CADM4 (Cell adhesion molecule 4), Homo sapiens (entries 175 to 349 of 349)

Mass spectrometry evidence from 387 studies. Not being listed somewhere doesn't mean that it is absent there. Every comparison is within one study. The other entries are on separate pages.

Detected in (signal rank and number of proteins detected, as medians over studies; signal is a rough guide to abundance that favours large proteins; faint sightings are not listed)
* prostate cancer organoids | rank 4800 of 7100 (1 study)
* A549 cells | rank 5100 of 7700 (4 studies, 4200 to 5300)
* embryoid bodies | rank 5700 of 9500 (1 study)
* KBM-7 cells | rank 5100 of 7500 (1 study)
* SK-MEL-2 cells | rank 5300 of 8000 (1 study)
* kidney endothelial cells | rank 5500 of 8500 (1 study)
* kidney tubular epithelial cells | rank 6300 of 9200 (1 study)
* SK-MEL-28 cells | rank 6800 of 11000 (1 study)
* embryonic stem cells | rank 6400 of 9300 (2 studies, 6300 to 6600)
* 1321N1 cells | rank 7200 of 11000 (1 study)

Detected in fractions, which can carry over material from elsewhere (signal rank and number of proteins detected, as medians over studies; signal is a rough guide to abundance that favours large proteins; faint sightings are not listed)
* ARPE-19 cells, early endosomes | rank 100 of 2600 (1 study)
* REH cells, cell surface | rank 130 of 2300 (1 study)
* RS4;11 cells, cell surface | rank 140 of 2600 (1 study)
* brain white matter, myelin | rank 230 of 4600 (1 study)
* T128 cells, cell surface | rank 180 of 2800 (1 study)
* SW480 cells, culture medium | rank 340 of 5100 (1 study)
* B-ALL cell lines, cell surface | rank 140 of 750 (1 study)
* cerebrospinal fluid, depleted of abundant proteins | rank 160 of 750 (3 studies, 92 to 240)
* hippocampus, RIPA buffer extract | rank 400 of 4200 (1 study)
* N/TERT keratinocytes, cell surface | rank 340 of 2800 (1 study)
* ARPE-19 cells, late endosomes | rank 370 of 2400 (1 study)
* iPSC-derived astrocytes, extracellular vesicles | rank 460 of 3600 (1 study)
* urine, extracellular vesicles | rank 420 of 2800 (2 studies, 250 to 580)
* MDA-MB-468 cells, culture medium | rank 400 of 2400 (1 study)
* white matter, extracellular vesicles | rank 500 of 3500 (1 study)
* MIA PaCa-2 cells, cell surface | rank 330 of 1300 (1 study)
* hippocampus, lysis buffer extract | rank 590 of 4300 (1 study)
* HF-TERT fibroblasts, cell surface (Homo sapiens with human cytomegalovirus) | rank 380 of 1700 (1 study)
* iPSC-derived astrocytes, extracellular vesicles (Homo sapiens with JC polyomavirus) | rank 570 of 3600 (1 study)
* angular gyrus, Sarkosyl-soluble fraction | rank 620 of 4000 (1 study)
* BEL-1 cells, cell surface | rank 500 of 2300 (1 study)
* SEM cells, cell surface | rank 510 of 2400 (1 study)
* ARPE-19 cells, extracellular vesicles | rank 440 of 1700 (1 study)
* U2OS cells, mitochondrial membranes | rank 640 of 3600 (1 study)
* PANC-1 cells, cell surface | rank 410 of 1400 (1 study)
* spinal cord, synaptoneurosomes | rank 820 of 5500 (1 study)
* colorectal cancer organoids, culture medium | rank 680 of 3700 (1 study)
* BxPC-3 cells, culture medium | rank 610 of 2600 (1 study)
* NBL-S cells, plasma membrane | rank 900 of 4800 (1 study)
* LS1034 cells, culture medium | rank 1000 of 5700 (1 study)
* SHEP21N cells, membranes | rank 770 of 3200 (1 study)
* angular gyrus, sarkosyl-insoluble fraction | rank 1300 of 7500 (1 study)
* NLF cells, plasma membrane | rank 980 of 4300 (1 study)
* retinal pigment epithelium, mitochondria-enriched fraction | rank 1000 of 4100 (1 study)
* SH-SY5Y cells, plasma membrane | rank 1100 of 4600 (1 study)
* HCT116 cells, membranes | rank 1000 of 3800 (1 study)
* U2OS cells, mitochondria-enriched membranes | rank 1100 of 3900 (1 study)
* neuroblastoma xenograft, plasma membrane | rank 1200 of 4300 (1 study)
* retina, RIPA buffer extract | rank 1300 of 4600 (1 study)
* cerebral cortex, synaptoneurosomes | rank 1400 of 5400 (1 study)

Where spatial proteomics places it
* plasma membrane | U2OS cells, Flp-In 293 cells, HCC827 cells, U251 cells, HEK293 cells, iNeurons, CFBE41o- cells

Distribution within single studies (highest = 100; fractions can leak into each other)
* biliary tract cancer cell lines 100, endometrium cancer cell lines 52, bone cancer cell lines 51, esophagus cancer cell lines 31, down to thyroid cancer cells 7
* HCC70 cells 100, HCC1187 cells 91, HCC1937 cells 69, BT-549 cells 56, down to HCC1569 cells 31
* MDA-MB-468 cells 100, SUM185PE cells 99, HCC1937 cells 89, BT-549 cells 75, down to HCC2157 cells 30
* REH cells cell surface 100, RS4;11 cells cell surface 65, SEM cells cell surface 16, BEL-1 cells cell surface 12, down to SUP-B15 cells cell surface 1
* RCH-ACV cells 100, 697 cells 96, REH cells 75, Kasumi-2 cells 67, down to COG-LL-394h cells 19
* KYSE-270 cells 100, COR-L24 cells 81, TT cells 29
* U2OS cells 100, HCT116 cells 40, RPE1 cells 21, HEK293T cells 20
* SNU-182 cells 100, Huh7 cells 69, PH5CH hepatocytes 43, HepG2 cells 41, down to PLC/PRF/5 cells 4
* A431 cells 100, SK-MEL-2 cells 41, MCF7 cells 14, LPS141 cells 13, down to SK-MEL-147 cells 5
* SNU-182 cells 100, Huh7 cells 70, PH5CH cells 43, HepG2 cells 41, down to PLC/PRF/5 cells 4
* NCI-H1437 cells culture medium 100, NCI-H23 cells culture medium 35, NCI-H1975 cells culture medium 20

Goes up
* 22Rv1 prostate cancer cells vs benign RWPE-1 cells, both in MEM — human 22Rv1 prostate cancer cells vs human RWPE-1 benign prostate epithelial cells — 1.8-fold (n=3)
* TYW2 knockout vs wild type — human A375 melanoma cells — 1.6-fold (n=6)
* gemcitabine (20 nM, 24 h) vs untreated — human A375 melanoma cells — 1.5-fold (n=3)
* CR-1-31-B (10 nM, 36 h) vs DMSO — human A375 melanoma cells — 2.2-fold (n=4)
* BRAF-inhibitor-resistant A375R vs parental A375, both DMSO-treated — BRAF-inhibitor-resistant human A375R melanoma cells selected with PLX4032 vs human A375 melanoma cells — 1.7-fold (n=4)
* doxycycline-induced EWSR1-FLI1 knockdown vs untreated — human A673 Ewing sarcoma cells with doxycycline-inducible EWSR1-FLI1 shRNA — 1.7-fold (n=3)
* ancestral SARS-CoV-2 (7 days) vs UV-inactivated ancestral virus — human Calu-3 lung adenocarcinoma cells — 1.3-fold (n=3)
* ancestral SARS-CoV-2 (7 days) vs not infected — human Calu-3 lung adenocarcinoma cells — 1.4-fold (n=3)
* alpha variant SARS-CoV-2 (7 days) vs not infected — human Calu-3 lung adenocarcinoma cells — 1.6-fold (n=3)
* cortical organoids (IDMA medium) vs undifferentiated iPSCs — 10-week cortical organoids differentiated from human induced pluripotent stem cells vs human induced pluripotent stem cells (UCLiOO017-A-1 line) — 8.8-fold (n=3)
* cortical organoids (BrainPhys medium) vs undifferentiated iPSCs — 10-week cortical organoids differentiated from human induced pluripotent stem cells vs human induced pluripotent stem cells (UCLiOO017-A-1 line) — 9.2-fold (n=3)
* 14 days of differentiation (PBS) vs undifferentiated — human neural stem cells differentiated in culture for 14 days vs human neural stem cells in culture — 2.6-fold (n=3)
* doxycycline-induced EWSR1-FLI1 knockdown vs untreated — human EW-1 Ewing sarcoma cells with doxycycline-inducible EWSR1-FLI1 shRNA — 2.1-fold (n=3)
* doxycycline-induced EWSR1-FLI1 knockdown vs untreated — human EW-7 Ewing sarcoma cells with doxycycline-inducible EWSR1-FLI1 shRNA — 1.5-fold (n=3)
* chronic heat stress 39 °C for 4 days vs 37 °C, wild type — human HEK293T cells — 1.6-fold (n=3)
* PNPLA3-I148M vs wild-type PNPLA3 — human Hep3B hepatoma cells with endogenous PNPLA3 (HiBiT-tagged) — 1.4-fold (n=8)
* PLD3 knockout vs wild type — human HMC3 microglia cells — 2-fold (n=3)
* Ngn2-induced neurons (18 days) vs hiPSCs — human hiPSC-derived Ngn2-induced neurons vs human hiPSCs — 15-fold (n=2)
* day 4 vs day 0 of neuronal differentiation — H9 human embryonic stem cells differentiating into induced neurons by NGN2 induction — 1.7-fold (n=2)
* day 6 vs day 0 of neuronal differentiation — H9 human embryonic stem cells differentiating into induced neurons by NGN2 induction — 2.2-fold (n=2)
* day 8 vs day 0 of neuronal differentiation — H9 human embryonic stem cells differentiating into induced neurons by NGN2 induction — 2.6-fold (n=2)
* day 10 vs day 0 of neuronal differentiation — H9 human embryonic stem cells differentiating into induced neurons by NGN2 induction — 2.2-fold (n=2)
* day 12 vs day 0 of neuronal differentiation — H9 human embryonic stem cells differentiating into induced neurons by NGN2 induction — 2.2-fold (n=2)
* 9 days of differentiation vs undifferentiated iPSCs — human iPSC-derived NGN2-induced glial-free excitatory neurons (igNeurons) differentiated from iPSCs — 2.7-fold (n=3)
* day 15 vs day 9 of differentiation — human iPSC-derived NGN2-induced glial-free excitatory neurons (igNeurons) differentiated from iPSCs — 1.9-fold (n=3)
* day 21 vs day 15 of differentiation — human iPSC-derived NGN2-induced glial-free excitatory neurons (igNeurons) differentiated from iPSCs — 1.5-fold (n=3)
* day 40 neurons vs undifferentiated iPSCs — human iPSC-derived NGN2-induced glial-free excitatory neurons (igNeurons) differentiated from iPSCs — 9.8-fold (n=3)
* day 7 of neuronal induction vs undifferentiated iPSCs — human iPSC-derived cells carrying doxycycline-inducible NGN2, cultured feeder-free — 11-fold (n=3)
* day 14 of neuronal induction vs undifferentiated iPSCs — human iPSC-derived cells carrying doxycycline-inducible NGN2, cultured feeder-free — 15-fold (n=3)
* iPSC 201B7 vs parental dermal fibroblasts — human induced pluripotent stem cells 201B7 vs human dermal fibroblasts HDF1388 in culture — quantified only in iPSC (n=3)
* day 60 vs day 5 of maturation, cTnC D65A mutant — human iPSC-derived cardiomyocytes — quantified only in D65A day 60 flat (n=3)
* day 17 of differentiation vs day 0 — human induced pluripotent stem cells differentiated into keratinocytes in culture — 1.5-fold (n=5)
* day 3 of neuronal differentiation vs undifferentiated iPSCs — human KOLF2.1J iPSCs differentiated into neurons in culture — 1.7-fold (n=5)
* day 7 of neuronal differentiation vs undifferentiated iPSCs — human KOLF2.1J iPSCs differentiated into neurons in culture — 3-fold (n=5)
* day 10 of neuronal differentiation vs undifferentiated iPSCs — human KOLF2.1J iPSCs differentiated into neurons in culture — 3.3-fold (n=5)
* day 14 of neuronal differentiation vs undifferentiated iPSCs — human KOLF2.1J iPSCs differentiated into neurons in culture — 5.1-fold (n=5); this study has 2 more such comparisons
* day 5 vs day 3 of doxycycline-induced NGN3 differentiation — human NGN3-inducible iPSC-derived neurons (NGN3m line) differentiated in culture — quantified only in Day 5 (n=3)
* day 7 of differentiation vs day 0 iPSCs — human Ff-I01 iPSCs differentiated into hepatocyte-like cells in 2D culture — 1.6-fold (n=3)
* day 9 of differentiation vs day 0 iPSCs — human Ff-I01 iPSCs differentiated into hepatocyte-like cells in 2D culture — 1.5-fold (n=3)
* day 11 of differentiation vs day 0 iPSCs — human Ff-I01 iPSCs differentiated into hepatocyte-like cells in 2D culture — 2.5-fold (n=3)
* day 13 of differentiation vs day 0 iPSCs — human Ff-I01 iPSCs differentiated into hepatocyte-like cells in 2D culture — 3.4-fold (n=3)
* chronic BRAF-inhibitor resistant vs parental, both DMSO-treated — human K029A melanoma cells — 8.4-fold (n=3)
* day 15 of differentiation vs day 0, wild type — human LUHMES cells differentiated towards neurons in culture — quantified only in WT day 15 (n=3)
* large cell neuroendocrine carcinoma vs adenocarcinoma — early-stage non-small cell lung cancer tumours — 1.3-fold (n=10)
* palbociclib (7 days) vs DMSO, in serum-containing medium — human MDA-MB-231 breast cancer cells — 1.4-fold (n=2)
* doxycycline-induced EWSR1-FLI1 knockdown vs untreated — human MHH-ES-1 Ewing sarcoma cells with doxycycline-inducible EWSR1-FLI1 shRNA — 1.5-fold (n=3)
* 500 nM brequinar (7 days) vs DMSO — human PaTu-8902 pancreatic cancer cells — 1.7-fold (n=3)
* 5 uM brequinar (7 days) vs DMSO — human PaTu-8902 pancreatic cancer cells — 1.7-fold (n=3)
* 5 uM brequinar (24 h) vs DMSO — human PaTu-8988T pancreatic cancer cells — 1.6-fold (n=3)
* doxycycline-induced EWSR1-FLI1 knockdown vs untreated — human RD-ES Ewing sarcoma cells with doxycycline-inducible EWSR1-FLI1 shRNA — 1.8-fold (n=3)
* day 3 vs day 0 of neuronal induction, 2D culture — human ReNcell neural stem cells differentiated into neurons — 2.1-fold (n=2)
* day 8 vs day 0 of neuronal induction, 2D culture — human ReNcell neural stem cells differentiated into neurons — 1.9-fold (n=2)
* day 18 vs day 0 of neuronal induction, 2D culture — human ReNcell neural stem cells differentiated into neurons — 1.8-fold (n=2)
* palbociclib 6 days vs 2 days — human RPE1 cells arrested in G1 with palbociclib — 1.5-fold (n=3)
* CTCF degradation by IAA (48 h) vs untreated — human SEM B-cell acute lymphoblastic leukemia cells carrying an auxin-inducible degron on CTCF — 1.6-fold (n=3)
* differentiated vs undifferentiated, wild type — human SH-SY5Y neuroblastoma cells — 3-fold (n=3)
* 8 days vs 0 min of differentiation — human pluripotent stem cells differentiating into cerebral organoids — 1.5-fold (n=4)
* EZH2 inhibitor vs DMSO — human SU-DHL-6 diffuse large B cell lymphoma cells — 2.1-fold (n=4)
* DOT1L inhibitor plus EZH2 inhibitor vs DMSO — human SU-DHL-6 diffuse large B cell lymphoma cells — 2.2-fold (n=4)

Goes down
* differentiated cells vs stem cells — differentiated epithelial cells of human colon organoids grown in vitro vs stem cells of human colon organoids grown in vitro — 2-fold (n=3)
* 120 days of differentiation vs undifferentiated stem cells — human neocortex-derived neuroepithelial stem cell cultures — 2.6-fold (n=2)
* embryoid body differentiation vs undifferentiated stem cells — embryoid bodies differentiated from human HS980 embryonic stem cells vs human HS980 embryonic stem cells — 1.5-fold (n=3)
* BRG1 knockout after 8 months vs early time point — human HCT116 colorectal cancer cells — 1.7-fold (n=2)
* 40 µM berberine vs DMSO control — human HCT116 colon cancer cells — quantified only in control (n=3, technical repeats)
* BI03058451 (1 µM, 24 h) vs DMSO — human HEK293 cells — 1.3-fold (n=3)
* COX6B1 knockout vs wild type — human HEK293 cells — 2-fold (n=3)
* hypoxia (1% O2, 1 week) vs normoxia (21% O2) — human HEK293 wild-type cells — 2.2-fold (n=3)
* MG132 vs DMSO in complete medium — human HEK293T cells — 1.7-fold (n=4)
* MLN4924 vs DMSO in complete medium — human HEK293T cells — 1.7-fold (n=4)
* JC polyomavirus infection (day 14) vs mock infection — small extracellular vesicles from the supernatant of human iPSC-derived astrocytes — 1.8-fold (n=4)
* JC polyomavirus infection (day 28) vs mock infection — small extracellular vesicles from the supernatant of human iPSC-derived astrocytes — 2.4-fold (n=4)
* TNFα and IL-1β stimulation (14 days) vs unstimulated — small extracellular vesicles from the supernatant of human iPSC-derived astrocytes — 2.4-fold (n=5)
* HSV-1 (MOI 0.1, 5 days) vs mock infection — human iPSC-derived (KOLF2.1J) neurons differentiated for 21 days — 4.3-fold (n=3)
* HSV-1 (MOI 1, 5 days) vs mock infection — human iPSC-derived (KOLF2.1J) neurons differentiated for 21 days — 4.9-fold (n=3)
* basal-out suspension culture vs Matrigel culture, both in differentiation medium for 6 days — human jejunal enteroids derived from adult stem cells — 4.6-fold (n=4)
* apical-out suspension culture vs Matrigel culture, both in differentiation medium for 6 days — human jejunal enteroids derived from adult stem cells — 5.9-fold (n=4)
* erdafitinib-resistant vs parental — human JMSU1 bladder cancer cells — 8.4-fold (n=3)
* 10 nM R1881 vs ethanol vehicle — human LNCaP cells grown in charcoal-stripped serum medium — 1.8-fold (n=3)
* compound T (48 h) vs DMSO — human LNCaP cells — 3.3-fold (n=3)
* radioresistant vs parental (radiosensitive) — human MDA-MB-231 triple-negative breast cancer cells — 4.6-fold (n=3)
* day 59 duct-like organoids vs day 13 pancreatic progenitors — pancreatic cells differentiated in vitro from human embryonic stem cell line HUES8 — 2.2-fold (n=3)
* enlarged cells vs contact-inhibited cells, both in palbociclib for 6 days — human RPE1 cells arrested in G1 with palbociclib — 1.7-fold (n=3)
* SW620 vs SW480 cells — human SW620 colorectal adenocarcinoma cells vs human SW480 colorectal adenocarcinoma cells — 1.4-fold (n=3)
* CPSF6 knockdown vs non-silencing control, both at 32 °C — human U-2 OS osteosarcoma cells — 1.6-fold (n=4)
* 32 °C vs 37 °C in CPSF6 knockdown cells — human U-2 OS osteosarcoma cells — 1.5-fold (n=4)
* TBXT-inhibiting DARPin D4 vs control DARPin E3_5, both with non-targeting sgRNA — human UM-Chor1 chordoma cells expressing Cas9 — 1.9-fold (n=3)
* TBXT-inhibiting DARPin D4 vs control DARPin E3_5, both with IGFBP3 knockout — human UM-Chor1 chordoma cells expressing Cas9 — 1.7-fold (n=3)
* CKD stage 5 vs healthy controls — urine of adult people — 15-fold (n=6)
* CKD stage 5 vs CKD stage 1 — urine of adult people — 17-fold (n=9)
* recipients 4 weeks after transplantation vs donors before transplantation — urine of people in living kidney transplantation — 2.4-fold (n=23)

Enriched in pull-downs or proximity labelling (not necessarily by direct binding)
* CD9-TurboID vs cytosolic TurboID, 30 min biotin — streptavidin pull-downs of biotinylated proteins from CD9-knockout human A549 lung epithelial cells — quantified only in CD9 uninfected 30 min (n=3)
* CD9-TurboID vs cytosolic TurboID, 60 min biotin — streptavidin pull-downs of biotinylated proteins from CD9-knockout human A549 lung epithelial cells — quantified only in CD9 uninfected 60 min (n=3)
* CD9-TurboID vs cytosolic TurboID, 240 min biotin — streptavidin pull-downs of biotinylated proteins from CD9-knockout human A549 lung epithelial cells — quantified only in CD9 uninfected 240 min (n=3)
* biotin-labelled surface pull-down vs no-biotin control — surface-biotinylated proteins from immortalized human astrocyte cell line — quantified only in Astro biotin (n=3)
* EPHB6-BirA*-FLAG pull-down vs YFP-BirA*-FLAG control — streptavidin pull-downs from human Flp-In T-REx HEK293 cells expressing BirA* fusion proteins, treated with tetracycline and biotin — quantified only in EPHB6 bait (n=3)
* TurboID-CFTR WT pull-down vs non-transfected cells — streptavidin pull-downs of biotinylated proteins from human HEK293 cells — quantified only in TurboID-CFTR WT (n=4)
* biotinylated glycoproteins vs non-biotinylated background, TECPR2 mutant cells — culture medium of human 293T cells — quantified only in MUT secretome (n=4)
* biotinylated glycoproteins vs non-biotinylated background, parental cells — cell surface of human 293T cells — 820-fold (n=4)
* biotinylated glycoproteins vs non-biotinylated background, TECPR2 mutant cells — cell surface of human 293T cells — 440-fold (n=4)
* TLR7 probe vs IgG control — streptavidin pull-downs of cell-surface proximity-labelled human MEL562 melanoma cells — quantified only in TLR7 probe (n=3)

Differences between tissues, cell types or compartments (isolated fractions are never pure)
* late vs early endosomes, infected without amphotericin B — Homo sapiens A549 cells — 1.8-fold lower (n=3)
* density fraction 4 (endo-lysosomal-enriched EVs) vs fraction 1 (plasma membrane-enriched EVs) — extracellular vesicles isolated by density gradient from postmortem brain tissue of individuals with Alzheimer's disease — 1.6-fold lower (n=8)
* density fraction 8 vs fraction 1 — extracellular vesicles isolated by density gradient from postmortem brain tissue of individuals with Alzheimer's disease — 1.8-fold lower (n=5)
* artery vs adjacent parenchyma, non-demented control — Homo sapiens — 1.6-fold lower (n=4)
* isolated cerebral vessels vs bulk cortical tissue — cortical brain tissue of healthy adult humans — 34-fold lower (n=4)
* extracellular vesicles vs input CSF — Homo sapiens cerebrospinal fluid — 6.2-fold lower (n=2, technical repeats)
* supermeres vs extracellular vesicle pellet, 2D culture — conditioned medium of human DiFi colorectal cancer cells — quantified only in Supermere 2D (n=3)
* supermeres vs extracellular vesicle pellet, 3D culture — conditioned medium of human DiFi colorectal cancer cells — 9.4-fold higher (n=3)
* HLE cells vs PH5CH hepatocytes — Homo sapiens — quantified only in PH5CH (n=3)
* HT-29 cells vs iPSCs — Homo sapiens — 3.5-fold lower (n=3)
* RKO cells vs iPSCs — Homo sapiens — 1.8-fold lower (n=3)
* white matter vs cortex in control brain — laser-microdissected formalin-fixed post-mortem human brain tissue — 3.9-fold higher (n=3)

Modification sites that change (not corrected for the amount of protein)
* S361 phosphorylation (Q8NFZ8): cisplatin for 24 h vs untreated, V5 control cells — human OVCAR5 ovarian cancer cells — 1.9-fold lower (n=4)